# Death-associated protein kinase 1 (Dapk1) in Mus musculus

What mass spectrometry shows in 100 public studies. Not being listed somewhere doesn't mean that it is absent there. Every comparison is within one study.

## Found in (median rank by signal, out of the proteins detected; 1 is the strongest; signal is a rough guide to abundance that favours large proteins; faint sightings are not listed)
- calvarial osteoblasts | rank 72 of 4800 (1 study)
- skin fibroblasts | rank 960 of 5400 (1 study)
- spinal cord stem cell cultures | rank 1300 of 7700 (1 study)
- cortical GFP-negative cells | rank 1100 of 4700 (1 study)
- dentate gyrus | rank 1500 of 4700 (1 study)
- cortical neurons (Mus musculus with West Nile virus) | rank 1800 of 4800 (1 study)
- alveolar macrophages | rank 1700 of 4000 (1 study)
- bone marrow-derived dendritic cells | rank 1400 of 2600 (1 study)
- bone marrow-derived dendritic cells (Mus musculus with Murine coronavirus) | rank 1400 of 2600 (1 study)
- neural stem cells | rank 2200 of 6000 (2 studies, 490 to 3900)
- podocytes | rank 2600 of 7400 (1 study)
- lung fibroblasts | rank 2600 of 7100 (1 study)
- hippocampus | rank 2300 of 5300 (13 studies, middle half 1700 to 4300)
- RAW264.7 cells | rank 1700 of 2800 (1 study)
- hippocampal neurons | rank 3000 of 8000 (1 study)
- bone marrow-derived macrophages | rank 2800 of 6100 (3 studies, 1500 to 3400)
- brain | rank 3000 of 6900 (7 studies, 850 to 5200)
- striatum | rank 3300 of 7800 (3 studies, 2700 to 4400)
- liver | rank 2900 of 6000 (21 studies, middle half 2200 to 3400)
- cortical neurons | rank 3000 of 6000 (5 studies, 680 to 3900)
- peritoneal macrophages | rank 3200 of 6800 (1 study)
- embryo head | rank 3400 of 7400 (1 study)
- liver-recruited macrophages | rank 2700 of 4600 (1 study)
- hepatocytes | rank 3400 of 7100 (2 studies, 3100 to 3700)
- kidney | rank 3200 of 6000 (7 studies, 500 to 4200)
- lung | rank 3400 of 6400 (6 studies, 1300 to 4500)
- preosteoclasts | rank 3200 of 5600 (1 study)
- kidney tubules | rank 3600 of 6600 (1 study)
- cultured microglia | rank 3800 of 7000 (1 study)
- thalamus | rank 4300 of 8800 (1 study)
- BV-2 cells | rank 4100 of 8100 (1 study)
- embryo | rank 3800 of 5700 (1 study)
- MutuDC cells | rank 4100 of 6400 (1 study)
- visceral adipose tissue | rank 4900 of 8700 (1 study)
- NSC-34 cells | rank 4200 of 6300 (1 study)
- cortical astrocytes | rank 4300 of 6500 (1 study)
- subcutaneous adipose tissue | rank 5100 of 8700 (1 study)
- primary neurons | rank 5400 of 9200 (1 study)
- spinal cord macrophages | rank 5400 of 8400 (1 study)
- glomeruli | rank 6100 of 9700 (1 study)

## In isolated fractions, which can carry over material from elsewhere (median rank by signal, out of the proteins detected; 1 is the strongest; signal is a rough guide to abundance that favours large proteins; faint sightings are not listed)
- cerebral cortex, synaptoneurosomes | rank 2000 of 8600 (1 study)

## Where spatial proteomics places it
- actin-binding proteins | cortical neurons
- plasma membrane | liver

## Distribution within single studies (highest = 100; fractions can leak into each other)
- fractions of neural stem cells: nucleus 100, cytosol 52, whole 49

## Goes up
- mouse embryonic fibroblasts and early iPSC colonies during reprogramming with Yamanaka factors; CYLD-deficient vs wild-type, day 3 of reprogramming: 1.6-fold (n=3)
- mouse embryonic fibroblasts and early iPSC colonies during reprogramming with Yamanaka factors; CYLD-deficient vs wild-type, day 4 of reprogramming: 1.7-fold (n=3)
- mouse embryonic fibroblasts and early iPSC colonies during reprogramming with Yamanaka factors; day 3 vs day 0 of reprogramming, CYLD-deficient: quantified only in KO day 3 (n=3)
- mouse embryonic stem cell-derived gastruloids; 48 h vs 0 h: 1.6-fold (n=3)
- mouse embryonic stem cell-derived gastruloids; 72 h vs 0 h: 2.8-fold (n=3)
- mouse embryonic stem cell-derived gastruloids; 96 h vs 0 h: 1.8-fold (n=3)
- immortalised bone marrow-derived macrophages (iBMDM) from mice, control sgRNA; LPS (12 h) vs untreated: 2.9-fold (n=4)
- liver of male C57BL/6 mice; NPLC0393 vs no NPLC0393, both with CCl4: 1.4-fold (n=3)
- liver tissue of adult male C57BL/6N mice on a chow diet; IMT vs vehicle, both on a chow diet: 1.5-fold (n=3)
- liver of mice; advanced NASH (fibrotic) vs normal: 13-fold (n=8)
- neocortex lysate of CD-1 mice; E15.5 vs E14: 4.9-fold (n=3)

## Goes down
- brain of C57BL/6J mice; 4 weeks vs 1 week of age: 1.7-fold (n=9)
- immortalized mouse embryonic fibroblasts; Lonp1 siRNA knockdown (48 h) vs non-targeting siRNA: quantified only in control (n=3)
- livers of adult female mice after 24 h fasting; hepatocyte Tsc1 knockout with RagA GTP vs wild type: 1.5-fold (n=4)
- liver of mice; liver-specific Lonp1 knockout vs wild type: 2.4-fold (n=3)
- quiescent primary lung fibroblasts from mice, grown to confluence in culture; 32 °C vs 37 °C, both in 350 mOsm/l medium: 1.6-fold (n=2)
- MutuDC dendritic cell line from mouse; CpG vs mock: 2.2-fold (n=3)

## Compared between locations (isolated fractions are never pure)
- Mus musculus; GFP-positive interneurons vs GFP-negative cells, both sham: 1.9-fold higher (n=6)
- Mus musculus nuclear extract; kidney vs liver, ZT7: 2.8-fold lower (n=3)
- Mus musculus; liver vs brain: 1.6-fold higher (n=2)
- Mus musculus nuclear extract; lung vs liver, ZT7: 1.8-fold lower (n=3)
- mouse neural stem cells; nucleus vs whole cell input: 2-fold higher (n=4)
- mouse neural stem cells; nucleus vs cytosol: 1.9-fold higher (n=4)

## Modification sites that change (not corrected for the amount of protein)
- S308 phosphorylation (Q80YE7): cultured hippocampal neurons from mouse embryos (DIV21); high KCl (56 mM, 5 min) vs low KCl (5.6 mM, 5 min): 1.7-fold lower (n=4)
- S366 phosphorylation (Q80YE7): mouse 3T3-L1 adipocytes differentiated in culture; dexamethasone vs untreated, both insulin-stimulated: 1.6-fold higher (n=4)
- S696 phosphorylation (Q80YE7): cortex of 4-6 week-old mice; TrkC D240A;D242A knock-in vs wild type: 1.6-fold higher (n=4)
- S696 phosphorylation (Q80YE7): mouse NIH3T3 cell clones stably expressing human Erk1; day 3 vs day 1 after plating, Erk1 R84H: 2.1-fold lower (n=3)